Cycs, Cytochrome c, somatic in Mus musculus (entries 1 to 202 of 607)

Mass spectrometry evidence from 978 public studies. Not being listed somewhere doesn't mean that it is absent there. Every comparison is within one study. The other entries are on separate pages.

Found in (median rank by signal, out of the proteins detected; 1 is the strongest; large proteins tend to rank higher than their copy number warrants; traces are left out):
• adipose tissue — no. 27 of 6500 (1 study)
• trachea — no. 18 of 1300 (1 study)
• right ventricle — no. 54 of 4800 (4 studies, 48 to 85)
• heart — no. 45 of 3300 (40 studies, middle half 29 to 65)
• left ventricle — no. 57 of 4600 (7 studies, 43 to 150)
• kidney (Mus musculus with Mouse kidney parvovirus) — no. 41 of 2100 (1 study)
• intestinal epithelial cells — no. 80 of 7300 (1 study)
• pancreatic cancer organoids — no. 70 of 5100 (1 study)
• brown adipose tissue — no. 61 of 3800 (12 studies, middle half 44 to 76)
• quadriceps muscle — no. 56 of 3100 (3 studies, 41 to 420)
• right atrium — no. 75 of 5500 (2 studies, 41 to 110)
• heart infarct border zone — no. 55 of 2900 (1 study)
• frontal cortex — no. 69 of 4200 (3 studies, 16 to 140)
• left atrium — no. 78 of 5300 (2 studies, 49 to 110)
• splenic red pulp macrophages — no. 86 of 6400 (1 study)
• kidney — no. 74 of 4600 (29 studies, middle half 48 to 160)
• type II pneumocytes — no. 45 of 1600 (1 study)
• gonadal white adipocytes — no. 110 of 7600 (1 study)
• cultured hippocampal neurons — no. 87 of 4400 (1 study)
• pancreatic cancer cells — no. 110 of 7100 (1 study)
• intestine — no. 110 of 6000 (4 studies, 51 to 470)
• muscle — no. 86 of 3500 (3 studies, 73 to 130)
• cardiomyocytes — no. 59 of 1600 (4 studies, 31 to 200)
• stomach — no. 130 of 7700 (3 studies, 98 to 150)
• soleus muscle — no. 89 of 3500 (8 studies, middle half 62 to 140)
• GT1-7 cells — no. 92 of 3700 (1 study)
• intestinal crypts — no. 98 of 4100 (1 study)
• sperm — no. 100 of 4200 (3 studies, 94 to 440)
• mixed forebrain culture — no. 91 of 3300 (1 study)
• heart left ventricle — no. 83 of 2500 (8 studies, middle half 61 to 330)
• bone marrow inflammatory monocytes — no. 140 of 6700 (1 study)
• cancer-associated fibroblasts — no. 120 of 5500 (1 study)
• kidney tubules — no. 130 of 6100 (2 studies, 74 to 190)
• gastrocnemius muscle — no. 82 of 2300 (8 studies, middle half 68 to 120)
• tibialis anterior muscle — no. 76 of 1900 (4 studies, 61 to 170)
• muscle-tendon junction — no. 110 of 3400 (1 study)
• skeletal muscle — no. 100 of 3000 (18 studies, middle half 76 to 140)
• brainstem — no. 110 of 3300 (1 study)
• small intestine — no. 150 of 6000 (2 studies, 140 to 160)
• neuroblastoma tumor — no. 180 of 8200 (2 studies, 100 to 250)
• corpus callosum — no. 140 of 5100 (2 studies, 120 to 160)
• hypothalamus — no. 120 of 3900 (9 studies, middle half 70 to 220)
• colon epithelial cells — no. 140 of 4700 (5 studies, 42 to 830)
• subcutaneous adipose tissue — no. 160 of 6200 (2 studies, 55 to 260)
• spinal cord — no. 120 of 3300 (6 studies, 76 to 390)
• circle of Willis — no. 140 of 4000 (1 study)
• motor cortex — no. 98 of 2100 (1 study)
• visceral adipose tissue — no. 180 of 6300 (2 studies, 54 to 300)
• striatum — no. 160 of 4700 (11 studies, middle half 120 to 320)
• cortical thymic epithelial cells — no. 120 of 2900 (1 study)
• cultured microglia — no. 190 of 7000 (1 study)
• triceps brachii muscle — no. 100 of 2000 (1 study)
• thalamus — no. 170 of 5200 (2 studies, 140 to 200)
• bone marrow-derived dendritic cells (Mus musculus with Murine coronavirus) — no. 120 of 2600 (1 study)
• pancreas — no. 200 of 7000 (3 studies, 170 to 410)
• cerebellum — no. 150 of 3500 (12 studies, middle half 70 to 170)
• hepatoma cells — no. 230 of 8600 (1 study)
• cardiac outflow tract — no. 200 of 6200 (1 study)
• large intestine — no. 220 of 7300 (1 study)
• cerebral cortex — no. 170 of 4400 (16 studies, middle half 100 to 260)
• rectus femoris muscle — no. 140 of 2700 (1 study)
• colon (Mus musculus with Citrobacter rodentium) — no. 190 of 4700 (1 study)
• extensor digitorum longus muscle — no. 160 of 3400 (2 studies, 140 to 180)
• subcutaneous white adipose tissue — no. 220 of 6100 (3 studies, 170 to 460)
• dorsal root ganglion — no. 250 of 7900 (3 studies, 98 to 260)
• mast cells — no. 240 of 6600 (1 study)
• Hoxb8-derived macrophages — no. 220 of 5100 (2 studies, 82 to 360)
• hippocampal neurons — no. 260 of 7300 (2 studies, 120 to 400)
• olfactory bulb — no. 180 of 3600 (3 studies, 85 to 300)
• cecum — no. 200 of 4200 (1 study)
• colonic mucus — no. 120 of 1500 (1 study)
• hepatocytes — no. 190 of 3600 (6 studies, 37 to 630)
• submandibular gland — no. 200 of 3900 (1 study)
• tendon — no. 190 of 3600 (1 study)
• hippocampus — no. 200 of 4000 (48 studies, middle half 110 to 290)
• blood myeloid cells — no. 250 of 6000 (1 study)
• cortical GFP-negative cells — no. 200 of 3900 (2 studies, 150 to 250)
• osteoclasts — no. 190 of 3400 (1 study)
• heart endothelial cells — no. 93 of 820 (1 study)
• spermatocytes — no. 280 of 7000 (1 study)
• primary hepatocytes — no. 230 of 4900 (2 studies, 210 to 260)
• marginal zone B cells — no. 240 of 4900 (1 study)
• splenic marginal zone B cells — no. 240 of 4900 (1 study)
• brain — no. 230 of 4400 (44 studies, middle half 100 to 370)
• prefrontal cortex — no. 270 of 6200 (3 studies, 97 to 700)
• cortical cultures (Mus musculus with Human alphaherpesvirus 1) — no. 220 of 4100 (1 study)
• gastric epithelial cells — no. 230 of 4400 (1 study)
• peritoneal macrophages — no. 290 of 6800 (1 study)
• pluripotent stem cells — no. 300 of 7000 (1 study)
• somites — no. 310 of 7500 (1 study)
• skeletal muscle fibers — no. 150 of 1700 (2 studies, 130 to 160)
• hematopoietic progenitor cells — no. 290 of 6600 (1 study)
• thoracic aorta — no. 240 of 4400 (2 studies, 170 to 310)
• bone marrow monocytes — no. 230 of 4100 (1 study)
• activated splenocytes — no. 260 of 5000 (1 study)
• leukemia stem cells — no. 290 of 6100 (2 studies, 130 to 440)
• gonadal adipose tissue — no. 300 of 6400 (1 study)
• pancreatic islets — no. 280 of 5700 (6 studies, 120 to 1300)
• diaphragm — no. 300 of 6100 (1 study)
• prostate — no. 210 of 3100 (2 studies, 160 to 270)
• blood progenitor cells — no. 350 of 8300 (1 study)
• anterior presomitic mesoderm — no. 340 of 7500 (1 study)
• cortex — no. 200 of 2500 (5 studies, 46 to 430)
• primary myoblasts — no. 280 of 5000 (2 studies, 250 to 310)
• late 2-cell embryo — no. 290 of 5200 (2 studies, 210 to 370)
• AML cells — no. 300 of 5600 (1 study)
• brain endothelial cells — no. 240 of 3700 (6 studies, 83 to 1300)
• CGR8 cells — no. 310 of 6000 (1 study)
• epididymal white adipose tissue — no. 280 of 4800 (5 studies, 68 to 640)
• small cell lung cancer cells — no. 320 of 5700 (1 study)
• retina — no. 240 of 3100 (15 studies, middle half 170 to 480)
• ventral mesencephalon — no. 160 of 1500 (1 study)
• lung adenocarcinoma cells — no. 320 of 5500 (1 study)
• ventral tegmental area — no. 240 of 3200 (1 study)
• macrophages — no. 320 of 5500 (2 studies, 170 to 470)
• BV-2 cells — no. 340 of 6000 (5 studies, 110 to 420)
• cortico-hippocampal neurons — no. 270 of 3800 (1 study)
• cecal contents (microbial community with Mus musculus) — no. 190 of 1800 (1 study)
• Paneth cells (Mus musculus with Salmonella enterica) — no. 300 of 4600 (1 study)
• late 1-cell embryo — no. 320 of 5200 (2 studies, 240 to 400)
• spleen — no. 360 of 6600 (11 studies, middle half 260 to 880)
• colon epithelium (Mus musculus with Citrobacter rodentium) — no. 360 of 6300 (1 study)
• hippocampal slice culture — no. 190 of 1800 (1 study)
• medial forebrain bundle — no. 180 of 1500 (1 study)
• small intestine epithelium — no. 310 of 4200 (2 studies, 290 to 320)
• Paneth cells — no. 320 of 4600 (1 study)
• aorta — no. 280 of 3600 (5 studies, 140 to 840)
• liver — no. 320 of 4500 (94 studies, middle half 190 to 480)
• microglia — no. 360 of 5600 (10 studies, middle half 290 to 650)
• bone marrow — no. 250 of 2600 (5 studies, 140 to 1200)
• caudate putamen — no. 180 of 1500 (1 study)
• spermatogonia — no. 370 of 5900 (2 studies, 320 to 420)
• immortalized bone marrow-derived macrophages — no. 320 of 4300 (4 studies, 250 to 440)
• testis — no. 340 of 4800 (10 studies, middle half 240 to 430)
• proximal colon — no. 380 of 5900 (1 study)
• kidney glomerulus — no. 470 of 8800 (1 study)
• posterior presomitic mesoderm — no. 430 of 7400 (1 study)
• blood basophils — no. 310 of 3700 (1 study)
• lineage-negative bone marrow cells — no. 320 of 4000 (1 study)
• Hepa 1-6 cells — no. 400 of 6100 (2 studies)
• bone marrow neutrophils — no. 320 of 3700 (4 studies, 190 to 2800)
• skeletal muscle endothelial cells — no. 150 of 810 (1 study)
• liver-recruited macrophages — no. 350 of 4600 (1 study)
• metaphase II oocytes — no. 210 of 1600 (1 study)
• neural retina — no. 420 of 6200 (2 studies, 200 to 640)
• colon — no. 310 of 3400 (11 studies, middle half 150 to 330)
• IMG microglial cells — no. 470 of 7700 (2 studies, 290 to 650)
• astrocytes — no. 450 of 6800 (2 studies, 350 to 550)
• nucleus accumbens — no. 220 of 1700 (4 studies, 140 to 600)
• J774A.1 cells — no. 420 of 5900 (1 study)
• granulosa cells — no. 310 of 3200 (1 study)
• distal colon — no. 430 of 6000 (1 study)
• γδT17 cells — no. 430 of 6100 (1 study)
• bone marrow-derived dendritic cells — no. 300 of 2900 (2 studies, 110 to 490)
• sciatic nerve — no. 420 of 5500 (6 studies, 280 to 1200)
• brain interstitial fluid — no. 130 of 510 (1 study)
• muscle stem cells — no. 440 of 5900 (2 studies, 230 to 640)
• TtT/GF cells — no. 250 of 2000 (1 study)
• C2C12 myotubes — no. 350 of 3800 (3 studies, 320 to 500)
• BMA3.1A7 cells — no. 440 of 5500 (1 study)
• 3T3-L1 adipocytes — no. 320 of 3000 (1 study)
• ovary — no. 500 of 6900 (2 studies, 220 to 770)
• CD4+ T cells — no. 460 of 5900 (8 studies, middle half 310 to 790)
• embryonic cerebral cortex — no. 470 of 6200 (2 studies, 380 to 560)
• Neuro-2a cells — no. 430 of 5200 (4 studies, 170 to 780)
• skin fibroblasts — no. 440 of 5400 (1 study)
• superior mesenteric artery — no. 300 of 2400 (1 study)
• Purkinje cells — no. 310 of 2600 (1 study)
• spinal cord macrophages — no. 560 of 8400 (1 study)
• fetal liver HSPCs — no. 370 of 3800 (1 study)
• ileum (Mus musculus with Schistosoma mansoni) — no. 200 of 1100 (1 study)
• pancreatic beta cells — no. 320 of 2700 (2 studies, 260 to 370)
• reprogrammed hepatocytes — no. 390 of 3800 (1 study)
• RAW264.7 cells (Mus musculus with Streptococcus suis) — no. 340 of 2800 (1 study)
• AML12 cells — no. 400 of 4100 (3 studies, 340 to 1200)
• midbrain — no. 460 of 5100 (1 study)
• spleen B cells — no. 500 of 5900 (2 studies, 440 to 560)
• mini-oocytes — no. 510 of 6000 (1 study)
• morula — no. 320 of 2400 (4 studies, 200 to 390)
• kidney cortex — no. 280 of 1800 (1 study)
• blastocyst — no. 430 of 4200 (5 studies, 270 to 1000)
• cortical neurons — no. 460 of 4900 (9 studies, middle half 400 to 1200)
• hippocampal graft (Homo sapiens with Mus musculus) — no. 580 of 7600 (1 study)
• ileum — no. 270 of 1600 (3 studies, 180 to 510)
• dentate gyrus granule cell layer — no. 410 of 3700 (1 study)
• bone marrow-derived macrophages — no. 400 of 3600 (13 studies, middle half 290 to 800)
• LSK hematopoietic stem and progenitor cells — no. 260 of 1500 (1 study)
• ascites — no. 260 of 1500 (2 studies, 210 to 310)
• intestinal dendritic cells — no. 160 of 580 (1 study)
• bone marrow pro/pre-B cells — no. 440 of 4200 (1 study)
• sublingual gland — no. 430 of 3900 (1 study)
• paw skin — no. 570 of 6900 (2 studies, 520 to 620)
• MEF cells — no. 490 of 5100 (1 study)
• skin — no. 360 of 2600 (4 studies, 160 to 530)
• embryonic fibroblasts — no. 500 of 5000 (25 studies, middle half 350 to 1100)
• CLU177 cells — no. 460 of 4100 (1 study)
• cortical cultures — no. 370 of 2700 (2 studies, 220 to 510)
• MII oocytes — no. 440 of 3800 (4 studies, 230 to 620)
• femur — no. 440 of 3700 (2 studies, 340 to 540)
• hippocampal CA pyramidal cell layer — no. 440 of 3800 (1 study)
• glomeruli — no. 720 of 9700 (1 study)
• jejunum — no. 490 of 4500 (4 studies, 48 to 610)